## Schizosaccharomyces pombe vps33 – Vacuolar protein sorting-associated protein 33 [Q9P7V6]

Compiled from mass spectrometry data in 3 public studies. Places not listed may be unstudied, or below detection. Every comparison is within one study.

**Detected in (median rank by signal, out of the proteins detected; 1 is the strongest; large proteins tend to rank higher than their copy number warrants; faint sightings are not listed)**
cultured cells: rank 1900 of 3600 (1 study)

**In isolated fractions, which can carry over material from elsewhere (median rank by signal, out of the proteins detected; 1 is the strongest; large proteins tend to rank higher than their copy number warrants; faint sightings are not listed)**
cultured cells, culture medium: rank 420 of 2800 (1 study)

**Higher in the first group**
Schizosaccharomyces pombe whole-cell lysates | phosphate-free medium for 24 h vs before starvation | 1.5-fold